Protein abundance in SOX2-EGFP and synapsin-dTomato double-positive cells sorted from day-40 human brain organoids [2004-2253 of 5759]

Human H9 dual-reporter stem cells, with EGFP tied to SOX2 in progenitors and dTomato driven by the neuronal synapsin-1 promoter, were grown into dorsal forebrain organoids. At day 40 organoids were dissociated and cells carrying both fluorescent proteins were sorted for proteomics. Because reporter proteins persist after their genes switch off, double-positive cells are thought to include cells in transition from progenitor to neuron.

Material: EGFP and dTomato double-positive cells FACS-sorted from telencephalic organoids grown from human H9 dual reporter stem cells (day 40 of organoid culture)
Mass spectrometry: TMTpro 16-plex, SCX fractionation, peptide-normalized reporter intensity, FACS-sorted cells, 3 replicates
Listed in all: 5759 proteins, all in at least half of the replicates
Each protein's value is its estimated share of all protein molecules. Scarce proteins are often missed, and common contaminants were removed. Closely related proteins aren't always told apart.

CPSF1 [Q10570]: 0.012%; ING4 [Q9UNL4]: 0.012%; TFCP2 [Q12800]: 0.012%; ATP1B1 [P05026]: 0.012%; PCSK1N [Q9UHG2]: 0.012%; DLGAP4 [Q9Y2H0]: 0.012%; NCALD [P61601]: 0.012%; KIAA1143 [Q96AT1]: 0.012%; STX18 [Q9P2W9]: 0.012%; EGLN1 [Q9GZT9]: 0.012%; UNC119B [A6NIH7]: 0.012%; GCDH [Q92947]: 0.012%.
ATP1A3 [P13637]: 0.012%; NIT1 [Q86X76]: 0.012%; NUP107 [P57740]: 0.012%; CBS [P0DN79]: 0.012%; GFAP [P14136]: 0.012%; SNCG [O76070]: 0.012%; MAOA [P21397]: 0.012%; ARL6IP6 [Q8N6S5]: 0.012%; SDCBP [O00560]: 0.012%; PKIA [P61925]: 0.012%; FAM136A [Q96C01]: 0.012%; TBC1D13 [Q9NVG8]: 0.012%.
DIS3 [Q9Y2L1]: 0.012%; YIF1B [Q5BJH7]: 0.012%; DDRGK1 [Q96HY6]: 0.011%; MRPS27 [Q92552]: 0.011%; ZMYND8 [Q9ULU4]: 0.011%; CPSF3 [Q9UKF6]: 0.011%; ZCCHC3 [Q9NUD5]: 0.011%; NDUFS7 [O75251]: 0.011%; ZNF638 [Q14966]: 0.011%; UBE3A [Q05086]: 0.011%; GFM1 [Q96RP9]: 0.011%; HEBP1 [Q9NRV9]: 0.011%.
NDRG4 [Q9ULP0]: 0.011%; KPNA6 [O60684]: 0.011%; ATRX [P46100]: 0.011%; CPSF4 [O95639]: 0.011%; ZMYM2 [Q9UBW7]: 0.011%; ATP6V1D [Q9Y5K8]: 0.011%; EPS15L1 [Q9UBC2]: 0.011%; IFIT5 [Q13325]: 0.011%; XAB2 [Q9HCS7]: 0.011%; SSBP3 [Q9BWW4]: 0.011%; C1orf122 [Q6ZSJ8]: 0.011%; GTF2B [Q00403]: 0.011%.
ASMTL [O95671]: 0.011%; WDFY1 [Q8IWB7]: 0.011%; FKBP10 [Q96AY3]: 0.011%; MRPS22 [P82650]: 0.011%; OCIAD1 [Q9NX40]: 0.011%; SMARCD3 [Q6STE5]: 0.011%; PEX19 [P40855]: 0.011%; DNPEP [Q9ULA0]: 0.011%; PDE12 [Q6L8Q7]: 0.011%; NDUFA13 [Q9P0J0]: 0.011%; NDRG1 [Q92597]: 0.011%; DCAF16 [Q9NXF7]: 0.011%.
DNAJC11 [Q9NVH1]: 0.011%; FXN [Q16595]: 0.011%; ARHGEF7 [Q14155]: 0.011%; GOSR2 [O14653]: 0.011%; HEXB [P07686]: 0.011%; ATP6AP1 [Q15904]: 0.011%; GET4 [Q7L5D6]: 0.011%; PCYT2 [Q99447]: 0.011%; PYCR1 [P32322]: 0.011%; SAMHD1 [Q9Y3Z3]: 0.011%; EIF2A [Q9BY44]: 0.011%; NRAS [P01111]: 0.011%.
AMPD2 [Q01433]: 0.011%; DDX39A [O00148]: 0.011%; CLGN [O14967]: 0.011%; TRAPPC2B [P0DI82]: 0.011%; AKT1 [P31749]: 0.011%; SCAF8 [Q9UPN6]: 0.011%; CTR9 [Q6PD62]: 0.011%; NUDT16 [Q96DE0]: 0.011%; TRIM33 [Q9UPN9]: 0.011%; NUDT11 [Q96G61]: 0.011%; CSTF1 [Q05048]: 0.011%; RBM34 [P42696]: 0.011%.
TBCD [Q9BTW9]: 0.011%; DLAT [P10515]: 0.011%; GTF3C4 [Q9UKN8]: 0.011%; PREB [Q9HCU5]: 0.011%; EPB41L3 [Q9Y2J2]: 0.011%; NADK2 [Q4G0N4]: 0.011%; NT5C2 [P49902]: 0.011%; OPTN [Q96CV9]: 0.011%; PAPOLA [P51003]: 0.011%; TBL1XR1 [Q9BZK7]: 0.011%; RBPJ [Q06330]: 0.011%; EXOSC6 [Q5RKV6]: 0.011%.
NSD2 [O96028]: 0.011%; RPL7L1 [Q6DKI1]: 0.011%; AGPAT1 [Q99943]: 0.011%; DCLK2 [Q8N568]: 0.011%; RFC5 [P40937]: 0.011%; PACSIN2 [Q9UNF0]: 0.011%; DNAJC17 [Q9NVM6]: 0.011%; USP47 [Q96K76]: 0.011%; PEX14 [O75381]: 0.011%; PYCR3 [Q53H96]: 0.011%; NRDC [O43847]: 0.011%; ATP1A1 [P05023]: 0.011%.
CD63 [P08962]: 0.011%; ACAD9 [Q9H845]: 0.011%; GBA1 [P04062]: 0.011%; ATG12 [O94817]: 0.011%; PITRM1 [Q5JRX3]: 0.011%; RELA [Q04206]: 0.011%; NHEJ1 [Q9H9Q4]: 0.011%; HK2 [P52789]: 0.011%; BAIAP2 [Q9UQB8]: 0.011%; TMEM30A [Q9NV96]: 0.011%; CRNKL1 [Q9BZJ0]: 0.011%; NDUFA9 [Q16795]: 0.011%.
MED20 [Q9H944]: 0.011%; GFPT1 [Q06210]: 0.011%; NARS2 [Q96I59]: 0.011%; KCTD12 [Q96CX2]: 0.011%; NUP205 [Q92621]: 0.011%; WRNIP1 [Q96S55]: 0.011%; APPL1 [Q9UKG1]: 0.011%; SH3GLB2 [Q9NR46]: 0.011%; LGALSL [Q3ZCW2]: 0.011%; SUCLG2 [Q96I99]: 0.011%; EDC4 [Q6P2E9]: 0.011%; TMEM205 [Q6UW68]: 0.011%.
TMEM68 [Q96MH6]: 0.011%; IGFBPL1 [Q8WX77]: 0.011%; SRC [P12931]: 0.011%; CAPN2 [P17655]: 0.011%; NMT1 [P30419]: 0.011%; EIPR1 [Q53HC9]: 0.011%; BROX [Q5VW32]: 0.011%; DCPS [Q96C86]: 0.011%; RAB8B [Q92930]: 0.011%; SSU72 [Q9NP77]: 0.011%; PRPSAP1 [Q14558]: 0.011%; CAB39L [Q9H9S4]: 0.011%.
ROCK2 [O75116]: 0.011%; ATG3 [Q9NT62]: 0.011%; PSPH [P78330]: 0.011%; PPAT [Q06203]: 0.011%; SCAMP3 [O14828]: 0.011%; BCL2L1 [Q07817]: 0.011%; PRKAG1 [P54619]: 0.011%; BCL11B [Q9C0K0]: 0.011%; SURF6 [O75683]: 0.011%; CERS1 [P27544]: 0.011%; EDC3 [Q96F86]: 0.011%; SMAP1 [Q8IYB5]: 0.011%.
CDC34 [P49427]: 0.011%; STT3B [Q8TCJ2]: 0.011%; NUP35 [Q8NFH5]: 0.011%; PPWD1 [Q96BP3]: 0.011%; TMX4 [Q9H1E5]: 0.011%; SH3PXD2B [A1X283]: 0.011%; CNOT1 [A5YKK6]: 0.011%; AQR [O60306]: 0.011%; SEC23IP [Q9Y6Y8]: 0.011%; NFIB [O00712]: 0.011%; PDLIM5 [Q96HC4]: 0.011%; RTF2 [Q9BY42]: 0.011%.
HACD2 [Q6Y1H2]: 0.011%; CCS [O14618]: 0.011%; NTMT1 [Q9BV86]: 0.011%; THOC5 [Q13769]: 0.011%; NOP2 [P46087]: 0.011%; GOLPH3 [Q9H4A6]: 0.011%; CCDC50 [Q8IVM0]: 0.011%; TATDN1 [Q6P1N9]: 0.011%; RAB13 [P51153]: 0.011%; GHITM [Q9H3K2]: 0.011%; MRPL49 [Q13405]: 0.011%; PIGT [Q969N2]: 0.011%.
CHCHD4 [Q8N4Q1]: 0.011%; EHD1 [Q9H4M9]: 0.011%; PHF2 [O75151]: 0.011%; TM9SF2 [Q99805]: 0.011%; TFRC [P02786]: 0.011%; BPGM [P07738]: 0.011%; GTPBP4 [Q9BZE4]: 0.011%; AARSD1 [Q9BTE6]: 0.011%; EPB41 [P11171]: 0.011%; KLC4 [Q9NSK0]: 0.011%; FAM169A [Q9Y6X4]: 0.011%; HDHD2 [Q9H0R4]: 0.011%.
NFIA [Q12857]: 0.011%; HBS1L [Q9Y450]: 0.011%; NELFB [Q8WX92]: 0.011%; EIF2B4 [Q9UI10]: 0.01%; WDR44 [Q5JSH3]: 0.01%; TRNT1 [Q96Q11]: 0.01%; GAA [P10253]: 0.01%; AMER2 [Q8N7J2]: 0.01%; PAIP1 [Q9H074]: 0.01%; NUP133 [Q8WUM0]: 0.01%; CLU [P10909]: 0.01%; LY6H [O94772]: 0.01%.
NAT14 [Q8WUY8]: 0.01%; MZT2B [Q6NZ67]: 0.01%; MED10 [Q9BTT4]: 0.01%; BCKDHA [P12694]: 0.01%; TPMT [P51580]: 0.01%; VPS18 [Q9P253]: 0.01%; LLGL1 [Q15334]: 0.01%; THOC7 [Q6I9Y2]: 0.01%; PRKRIP1 [Q9H875]: 0.01%; NCAPH [Q15003]: 0.01%; IGF2R [P11717]: 0.01%; TMLHE [Q9NVH6]: 0.01%.
GALNT2 [Q10471]: 0.01%; GRSF1 [Q12849]: 0.01%; GNL3 [Q9BVP2]: 0.01%; DHX38 [Q92620]: 0.01%; METAP1 [P53582]: 0.01%; KAT8 [Q9H7Z6]: 0.01%; SEC63 [Q9UGP8]: 0.01%; EED [O75530]: 0.01%; STT3A [P46977]: 0.01%; EIF4E2 [O60573]: 0.01%; UFSP2 [Q9NUQ7]: 0.01%; GATM [P50440]: 0.01%.
MRPL13 [Q9BYD1]: 0.01%; MRPL19 [P49406]: 0.01%; BCL2L13 [Q9BXK5]: 0.01%; VPS53 [Q5VIR6]: 0.01%; NUFIP2 [Q7Z417]: 0.01%; PICALM [Q13492]: 0.01%; ERC1 [Q8IUD2]: 0.01%; MED30 [Q96HR3]: 0.01%; HEXA [P06865]: 0.01%; PLGRKT [Q9HBL7]: 0.01%; DHFR [P00374]: 0.01%; LIN7C [Q9NUP9]: 0.01%.
NACAD [O15069]: 0.01%; NDUFS8 [O00217]: 0.01%; GGA1 [Q9UJY5]: 0.01%; PDHX [O00330]: 0.01%; TMCO1 [Q9UM00]: 0.01%; PTS [Q03393]: 0.01%; SSNA1 [O43805]: 0.01%; ITGB1 [P05556]: 0.01%; HEXIM1 [O94992]: 0.01%; ZFAND6 [Q6FIF0]: 0.01%.